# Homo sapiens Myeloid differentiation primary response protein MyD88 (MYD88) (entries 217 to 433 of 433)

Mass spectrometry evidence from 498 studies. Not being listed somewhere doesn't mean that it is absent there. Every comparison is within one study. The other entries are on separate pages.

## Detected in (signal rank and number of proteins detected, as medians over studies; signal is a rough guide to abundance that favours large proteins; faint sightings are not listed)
* exocrine pancreas [rank 3400 of 5800 (2 studies, 2600 to 4300)]
* SCaBER cells [rank 3300 of 5400 (1 study)]
* differentiated neural progenitor cells [rank 3500 of 5900 (1 study)]
* RC-K8 cells [rank 4000 of 7800 (1 study)]
* enteroids [rank 3600 of 6300 (1 study)]
* EOL-1 cells [rank 3500 of 5900 (1 study)]
* pancreatic cancer cells [rank 3600 of 6300 (1 study)]
* liver [rank 3300 of 5300 (7 studies, 1700 to 3800)]
* SUM159PT cells [rank 3400 of 5600 (4 studies, 2600 to 3600)]
* giant cell tumor of bone cells [rank 3900 of 7000 (1 study)]
* ML-2 cells [rank 3500 of 5800 (1 study)]
* osteoblasts [rank 3900 of 7100 (1 study)]
* SCC13 cells [rank 3000 of 4400 (1 study)]
* HCT116 cells [rank 4200 of 8300 (7 studies, 4000 to 5700)]
* LS174T cells [rank 3600 of 6000 (1 study)]
* cultured cancer cells [rank 4200 of 8300 (1 study)]
* DAOY cells [rank 3600 of 5900 (2 studies, 2900 to 4200)]
* LPS141 cells [rank 3800 of 6600 (1 study)]
* lung tumor [rank 3800 of 6600 (3 studies, 3200 to 4200)]
* OCI-AML5 cells [rank 3600 of 5900 (1 study)]
* pancreatic tumor [rank 4200 of 8200 (2 studies, 3200 to 5200)]
* embryoid bodies [rank 3900 of 7200 (1 study)]
* THP-1 macrophages [rank 3500 of 5500 (3 studies, 3100 to 3500)]
* NB4 cells [rank 3300 of 4900 (2 studies, 2400 to 4100)]
* low-grade serous ovarian carcinoma cell lines [rank 3400 of 5500 (1 study)]
* A549 cells (Homo sapiens with Influenza B virus) [rank 3400 of 5300 (1 study)]
* SW620 cells [rank 3800 of 6800 (3 studies, 3800 to 4100)]
* CD8+ CAR-T cells [rank 3700 of 6400 (1 study)]
* A549-ACE2 cells [rank 3700 of 6300 (1 study)]
* TEX cells [rank 3800 of 6800 (1 study)]
* 2-cell embryo [rank 3700 of 6100 (1 study)]
* U251 cells [rank 3800 of 6600 (2 studies, 3100 to 4500)]
* T47D cells [rank 3600 of 5900 (3 studies, 3100 to 4000)]
* blastocyst [rank 3600 of 5800 (1 study)]
* MIA PaCa-2 cells [rank 3900 of 7000 (1 study)]
* intestinal epithelial cell monolayers [rank 3500 of 5500 (1 study)]
* Mast97 cells [rank 4400 of 8700 (1 study)]
* KM12C cells [rank 3900 of 6800 (1 study)]
* tonsil [rank 3300 of 5000 (1 study)]
* umbilical vein endothelial cells [rank 3600 of 5900 (3 studies, 3400 to 4000)]
* SW1463 cells [rank 4400 of 8600 (1 study)]
* esophagus [rank 3600 of 5800 (3 studies, 830 to 3700)]
* cultured breast cell line [rank 4000 of 6900 (1 study)]
* MDA-MB-231-LM2 cells [rank 3600 of 5600 (1 study)]
* MM6 cells [rank 3700 of 5900 (1 study)]
* urothelial cells [rank 4100 of 7500 (1 study)]
* SK-MEL-147 cells [rank 4300 of 8000 (1 study)]
* pericytes (Homo sapiens with Human immunodeficiency virus 1 with Severe acute respiratory syndrome coronavirus 2) [rank 3900 of 6500 (1 study)]
* NCI-H1975 cells [rank 4300 of 7900 (1 study)]
* JeKo-1 cells [rank 3600 of 5500 (1 study)]
* SIG-M5 cells [rank 3700 of 5800 (1 study)]
* granulosa cells [rank 3600 of 5700 (1 study)]
* SKM-1 cells [rank 3700 of 6000 (1 study)]
* LP-1 cells [rank 4300 of 8100 (1 study)]
* urothelial cells (Homo sapiens with BK polyomavirus) [rank 4200 of 7500 (1 study)]
* cholangiocytes [rank 4200 of 7500 (1 study)]
* skin [rank 3400 of 5000 (2 studies, 3200 to 3600)]
* pericytes (Homo sapiens with Severe acute respiratory syndrome coronavirus 2) [rank 3900 of 6500 (1 study)]
* GAMG cells [rank 4100 of 7400 (1 study)]
* pericytes [rank 3900 of 6500 (1 study)]
* germinal vesicle oocytes [rank 3800 of 6000 (1 study)]
* KM12SM cells [rank 4000 of 6700 (1 study)]
* iPSC-derived neural cells [rank 4400 of 8300 (1 study)]
* liver metastasis [rank 4100 of 7000 (1 study)]
* MelJuSo cells [rank 4000 of 6700 (1 study)]
* SNU-C5 cells (Homo sapiens with Escherichia coli) [rank 4700 of 9100 (1 study)]
* HFFF-TERT fibroblasts [rank 4100 of 6900 (2 studies, 3900 to 4200)]
* craniopharyngioma [rank 3600 of 5300 (1 study)]
* double-positive cells [rank 3700 of 5800 (1 study)]
* neural stem cells [rank 4500 of 8400 (2 studies, 4200 to 4800)]
* glioblastoma cells [rank 4200 of 7200 (3 studies, 3400 to 5000)]
* induced neurons [rank 4600 of 8700 (2 studies, 4200 to 5000)]
* fibroblasts (Homo sapiens with Murine respirovirus) [rank 4200 of 7300 (1 study)]
* fibroblasts [rank 4300 of 7500 (2 studies, 4200 to 4300)]
* PLB-985 cells [rank 3800 of 5900 (1 study)]
* BT-549 cells [rank 4200 of 7200 (2 studies, 3200 to 5200)]
* pancreatic neuroendocrine neoplasm [rank 4100 of 7000 (1 study)]
* HCCLM3 cells [rank 3800 of 5800 (1 study)]
* 1BR3-hTERT cells [rank 4300 of 7400 (1 study)]
* ovarian clear cell carcinoma cells [rank 3900 of 6100 (1 study)]
* ARPE-19 cells [rank 4500 of 8300 (1 study)]
* EGI-1 cells [rank 3800 of 5800 (1 study)]
* CD34+ hematopoietic stem/progenitor cells [rank 4200 of 7000 (1 study)]
* SNU-C5 cells [rank 4500 of 8000 (1 study)]
* neural progenitor cells [rank 4000 of 6500 (2 studies, 3600 to 4500)]
* U2OS cells [rank 4500 of 8000 (4 studies, 3500 to 5200)]
* cervical squamous cell carcinoma cells [rank 4000 of 6300 (1 study)]
* neurons [rank 3800 of 5800 (1 study)]
* H460 cells [rank 4100 of 6500 (1 study)]
* KBM-7 cells [rank 4400 of 7500 (1 study)]
* Caco-2 cells (Homo sapiens with Severe acute respiratory syndrome coronavirus 2) [rank 4300 of 7400 (1 study)]
* kidney tubulointerstitium [rank 4200 of 6800 (1 study)]
* GP2d cells [rank 4000 of 6200 (1 study)]
* midbrain organoids [rank 4000 of 6300 (1 study)]
* NCI-H660 cells [rank 5000 of 9500 (1 study)]
* hTERT RPE-1 cells [rank 4500 of 7800 (2 studies, 3800 to 5200)]
* LNCaP cells [rank 4100 of 6400 (4 studies, 2700 to 4300)]
* CD4+ T cells [rank 4500 of 7700 (2 studies, 3700 to 5300)]
* kidney [rank 4100 of 6400 (1 study)]
* pluripotent stem cells [rank 3900 of 5600 (1 study)]
* embryonic stem cells [rank 4600 of 8100 (4 studies, 4000 to 4600)]
* peripheral blood leukemia cells [rank 3800 of 5600 (2 studies, 3800 to 3900)]
* kidney tubular epithelial cells [rank 4900 of 9200 (1 study)]
* Hs 578T cells [rank 3900 of 5800 (1 study)]
* COR-L24 cells [rank 4800 of 8500 (1 study)]
* SET-2 cells [rank 4000 of 5900 (1 study)]
* HFFF2 cells (Homo sapiens with Human betaherpesvirus 5) [rank 4300 of 6800 (1 study)]
* HEK293 cells [rank 4700 of 8200 (6 studies, 2600 to 5400)]
* HaCaT cells (Homo sapiens with Human alphaherpesvirus 1) [rank 4000 of 5800 (1 study)]
* Calu-3 cells (Homo sapiens with Severe acute respiratory syndrome coronavirus 2) [rank 4500 of 7400 (3 studies, 4200 to 5000)]
* DKFZ-BT40 cells [rank 3900 of 5600 (1 study)]
* EA.hy926 cells [rank 4600 of 7900 (2 studies, 4100 to 5200)]
* HMy2.C1R cells [rank 4600 of 7700 (1 study)]
* MEG-01 cells [rank 4500 of 7400 (1 study)]
* breast [rank 4000 of 5900 (1 study)]
* HEL92.1.7 cells [rank 4000 of 5800 (1 study)]
* HFFF-TERT fibroblasts (Homo sapiens with Human betaherpesvirus 5) [rank 4400 of 7000 (2 studies, 4200 to 4600)]
* Ewing sarcoma cells [rank 4500 of 7300 (1 study)]
* ME-1 cells [rank 4000 of 5800 (1 study)]
* PANC-1 cells [rank 4700 of 7800 (3 studies, 3500 to 4800)]
* SH-SY5Y cells [rank 4800 of 8000 (8 studies, middle half 3700 to 5000)]
* Caco-2 cells [rank 4600 of 7400 (1 study)]
* 22Rv1 cells [rank 4500 of 7000 (2 studies, 4500 to 4600)]
* OECM-1 cells [rank 4400 of 6700 (1 study)]
* osteosarcoma cells [rank 4600 of 7100 (1 study)]
* renal proximal tubular epithelial cells (Homo sapiens with BK polyomavirus) [rank 4800 of 7500 (1 study)]
* iPSC-derived cardiomyocytes [rank 4400 of 6500 (3 studies, 3900 to 5200)]
* patient-derived tumoroids [rank 4500 of 6600 (1 study)]
* synovial membrane [rank 4600 of 7000 (1 study)]
* SNU-423 cells [rank 4500 of 6600 (1 study)]
* renal proximal tubular epithelial cells [rank 4800 of 7500 (1 study)]
* LNCaP AI cells [rank 4500 of 6700 (1 study)]
* HMC3 cells [rank 5000 of 8200 (1 study)]
* SK-MEL-2 cells [rank 4500 of 6600 (1 study)]
* VCaP cells [rank 4800 of 7100 (1 study)]
* mesangial cells [rank 4800 of 6800 (1 study)]
* medulloblastoma [rank 5200 of 8200 (1 study)]
* TT cells [rank 5300 of 8100 (1 study)]
* medulloblastoma tumor [rank 5300 of 8300 (1 study)]
* A431 cells [rank 5300 of 7900 (1 study)]
* trophectoderm-like cells [rank 5500 of 8600 (1 study)]
* Merkel cell carcinoma xenograft tumor (Homo sapiens with Mus musculus) [rank 6200 of 11000 (1 study)]
* MEL202 R625G-DEG cells [rank 5300 of 7900 (1 study)]
* Flp-In T-REx 293 cells [rank 5600 of 8300 (1 study)]
* HEK293T cells [rank 5700 of 8500 (3 studies, 3200 to 6600)]
* KYSE-270 cells [rank 5600 of 8300 (1 study)]
* mammary xenograft tumor (Homo sapiens with Mus musculus) [rank 5700 of 8100 (1 study)]

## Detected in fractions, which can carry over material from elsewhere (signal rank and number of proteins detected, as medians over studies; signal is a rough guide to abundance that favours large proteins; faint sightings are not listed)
* MDA-MB-231 cells, nucleus [rank 1100 of 4600 (1 study)]
* IMR-90 cells, insoluble fraction [rank 1500 of 7300 (1 study)]

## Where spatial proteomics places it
* cytosol [NCI-H727 cells, HEK293 cells, SGBS preadipocytes, THP-1 cells, A549 cells]

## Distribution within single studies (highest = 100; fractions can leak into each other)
* foreskin fibroblasts 100, induced pluripotent stem cells 70, embryoid bodies 44
* OCI-AML2 cells 100, RS4;11 cells 91, SD-1 cells 89, KG-1a cells 87, down to UT-7 cells 39
* RPE1 cells 100, HCT116 cells 97, U2OS cells 82, HEK293T cells 23
* HuH-1 cells 100, Huh7 cells 90, SNU-387 cells 88, HuH-6 cells 84, down to HLF cells 46
* SW1990 cells 100, HPAC cells 63, AsPC-1 cells 58, PANC-1 cells 29, down to MIA PaCa-2 cells 6
* HuH-1 cells 100, Huh7 cells 90, SNU-387 cells 87, Huh-6 cells 84, down to HLF cells 46
* fractions of neural stem cells: cytosol 100, whole 92, nucleus 38

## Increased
* NS1 G184R vs NS1 G184 virus (F103/M106 background), in human A549 cells: 1.6-fold (n=6)
* influenza A virus infection (18 h) vs mock, in human A549 cells: 1.5-fold (n=3)
* wild-type IFN-beta 10x vs mock, in human A549 lung epithelial cells carrying an ISG15-promoter Renilla reporter (AIR cells): 1.6-fold (n=3)
* IFN-beta deltaS13 10x vs mock, in human A549 lung epithelial cells carrying an ISG15-promoter Renilla reporter (AIR cells): 2-fold (n=3)
* SARS-CoV-2 infection (24 h) vs mock, in human Calu-3 cells: 1.4-fold (n=3)
* ancestral SARS-CoV-2 (3 days) vs not infected, in human Calu-3 lung adenocarcinoma cells: 1.3-fold (n=3)
* toxic epidermal necrolysis vs healthy skin, in pan-cytokeratin-positive keratinocytes laser-microdissected from FFPE skin biopsies of people: 1.6-fold (n=5)
* USP18 knockout vs wild type, both treated with IFN, in human HAP1 cells: 1.6-fold (n=3)
* IFNα2a vs untreated, in USP18 knockout, in human HAP1 cells: quantified only in KO + IFN (n=3)
* NDUFB3 knockout vs wild type, in human HEK293T cells: 1.7-fold (n=3)
* iPSC-derived endothelial cells (day 21) vs undifferentiated iPSCs, in human iPSC-derived endothelial cells vs human induced pluripotent stem cells: 2.9-fold (n=3)
* day 17 of differentiation vs day 0, in human induced pluripotent stem cells differentiated into keratinocytes in culture: 1.9-fold (n=5)
* imatinib-resistant ImR vs parental K562, both drug-free, in human K562 chronic myeloid leukemia cells and their imatinib-resistant derivative ImR: 2.2-fold (n=4)
* TGF-β1 (10 days) vs untreated, in human MCF10A cells: 1.4-fold (n=2)
* PLXNB2 siRNA knockdown vs control siRNA, both as clusters, in human MDA-MB-231 breast cancer cells: 1.7-fold (n=3)
* IFN-γ (24 h) vs no IFN-γ, both with negative control siRNA, in human NCI-H1944 lung adenocarcinoma cells: 1.3-fold (n=3)
* sotorasib plus JWJ-01-306 vs sotorasib alone (5 days), in human pancreatic ductal adenocarcinoma cells: 1.5-fold (n=3)
* PC3 prostate cancer cells vs benign RWPE-1 cells, both in MEM, in human PC3 prostate cancer cells vs human RWPE-1 benign prostate epithelial cells: 2.1-fold (n=3)
* 48 h after enzymatic dissociation vs undissociated monolayer, in human induced pluripotent stem cell-derived retinal pigment epithelium monolayers: 1.4-fold (n=3)
* enlarged cells vs contact-inhibited cells, both in palbociclib for 6 days, in human RPE1 cells arrested in G1 with palbociclib: 1.5-fold (n=3)
* 500 nM decitabine vs untreated, in human SKOV3-IP1 ovarian cancer cells: quantified only in decitabine (n=3)
* IFNγ priming vs no priming, both infected with EPEC-0 for 2 h, in human SNU-C5 colorectal cancer cells: 1.4-fold (n=2)
* IFNγ priming vs no priming, both infected with EPEC-1 for 2 h, in human SNU-C5 colorectal cancer cells: 1.4-fold (n=2)
* periprosthetic joint infection vs non-infectious arthroplasty failure, in sonicate fluid from arthroplasty components removed at revision surgery from people: 3.2-fold (n=24)
* SW620 vs SW480 cells, in human SW620 colorectal adenocarcinoma cells vs human SW480 colorectal adenocarcinoma cells: 1.5-fold (n=3)
* 40 nM bis-HTE-dd-cGAMP for 18 h vs untreated, in human THP-1 monocytic cells: 2.1-fold (n=4)
* heat-inactivated MVA (12 h) vs mock-infected (12 h), in PMA-differentiated human THP-1 macrophages: 1.7-fold (n=2)

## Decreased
* long-term zinc treatment vs untreated, in human 22Rv1 prostate cancer cells: 2.1-fold (n=3)
* cortical organoids (BrainPhys medium) vs undifferentiated iPSCs, in 10-week cortical organoids differentiated from human induced pluripotent stem cells vs human induced pluripotent stem cells (UCLiOO017-A-1 line): 2.6-fold (n=3)
* embryoid bodies vs iPSCs, in embryoid bodies differentiated from human hi12 iPSCs vs human hi12 induced pluripotent stem cells: 1.5-fold (n=3)
* Barrett's esophagus vs normal esophagus, in esophageal biopsies from humans: 8.4-fold (n=5)
* FLAG-UPF3A overexpression vs wild type, in human HEK293 cells: quantified only in wild type (n=4)
* NDUFA8 knockout vs wild type, in human HEK293T cells: 4-fold (n=3)
* NDUFAF4 knockout vs wild type, in human HEK293T cells: 4.6-fold (n=3)
* day 4 vs day 0 of neuronal differentiation, in H9 human embryonic stem cells differentiating into induced neurons by NGN2 induction: 1.4-fold (n=2)
* day 7 of neuronal induction vs undifferentiated iPSCs, in human iPSC-derived cells carrying doxycycline-inducible NGN2, cultured feeder-free: 1.6-fold (n=3)
* iPSC 201B7 vs parental dermal fibroblasts, in human induced pluripotent stem cells 201B7 vs human dermal fibroblasts HDF1388 in culture: 1.9-fold (n=3)
* day 4 of differentiation vs day 0 iPSCs, in human Ff-I01 iPSCs differentiated into hepatocyte-like cells in 2D culture: 1.4-fold (n=2)
* day 7 of differentiation vs day 0 iPSCs, in human Ff-I01 iPSCs differentiated into hepatocyte-like cells in 2D culture: 1.6-fold (n=3)
* day 9 of differentiation vs day 0 iPSCs, in human Ff-I01 iPSCs differentiated into hepatocyte-like cells in 2D culture: 1.6-fold (n=3)
* day 11 of differentiation vs day 0 iPSCs, in human Ff-I01 iPSCs differentiated into hepatocyte-like cells in 2D culture: 2-fold (n=3); this study has 2 more such comparisons
* heat shock (0 h recovery) vs mock shock, in NP-40-soluble proteins of human K562 cells: 1.3-fold (n=3)
* heat shock (1 h recovery) vs mock shock, in NP-40-soluble proteins of human K562 cells: 1.4-fold (n=3)
* differentiation day 4 (96 h) vs proliferating myoblasts (day -1), in immortalized human KM155C25 skeletal muscle satellite cells: 1.3-fold (n=3)
* 100 nM crenolanib vs DMSO control, in human MOLM-14 acute myeloid leukemia cells: 1.4-fold (n=3)
* KSFM vs MEM culture medium in RWPE-1 cells, in human RWPE-1 benign prostate epithelial cells: 1.8-fold (n=3)
* ELX/TEZ/IVA treatment vs baseline before treatment, in sputum of people with cystic fibrosis: 2-fold (n=23)
* chronic vs acute stimulation at day 6, in in vitro stimulated primary human T cells: 1.7-fold (n=3)
* chronic vs acute stimulation at day 8, in in vitro stimulated primary human T cells: 1.6-fold (n=3)
* TBXT-inhibiting DARPin D4 vs control DARPin E3_5, both with non-targeting sgRNA, in human UM-Chor1 chordoma cells expressing Cas9: 1.7-fold (n=3)

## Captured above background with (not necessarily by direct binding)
* STAT1-TurboID vs TurboID-GFP, no IFN-α2, in streptavidin pull-downs of biotinylated proteins from human MRC-5/hTERT lung fibroblasts expressing TurboID fusions: quantified only in STAT1 0 min (n=3)
* STAT1-TurboID vs TurboID-GFP, both with IFN-α2 for 20 min, in streptavidin pull-downs of biotinylated proteins from human MRC-5/hTERT lung fibroblasts expressing TurboID fusions: quantified only in STAT1 20 min (n=3)

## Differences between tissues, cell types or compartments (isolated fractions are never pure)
* nucleus vs cytosol, resting cells, in Homo sapiens CD4+ T cells: 5.5-fold lower (n=3)
* membrane/organelle fraction vs cytosol, resting cells, in Homo sapiens CD4+ T cells: 3.1-fold lower (n=3)
* fibroblasts vs iPSCs, in Homo sapiens: 1.4-fold higher (n=3)
* HUVECs vs iPSCs, in Homo sapiens: 3.5-fold higher (n=3)
* hiPS cells vs HEK293 cells, both carrying inducible KRAB-dCas9, in Homo sapiens: 8.5-fold higher (n=3)
* nucleus vs whole cell input, in human neural stem cells: 2.1-fold lower (n=4)
* nucleus vs cytosol, in human neural stem cells: 2.5-fold lower (n=4)

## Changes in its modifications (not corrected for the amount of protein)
* S244 phosphorylation (Q99836): LB-100 (4 µM, 12 h) vs untreated, in human SW-480 colorectal adenocarcinoma cells: 1.5-fold lower (n=4)